== atp-3 (ATP synthase subunit 4, mitochondrial), Neurospora crassa ==

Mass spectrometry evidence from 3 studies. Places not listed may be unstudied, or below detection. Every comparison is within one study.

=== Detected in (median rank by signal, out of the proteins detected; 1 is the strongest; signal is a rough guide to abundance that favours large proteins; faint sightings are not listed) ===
cultured cells | no. 340 of 3200 (2 studies, 180 to 500)
conidia | no. 500 of 3600 (1 study)
mycelium | no. 510 of 3600 (1 study)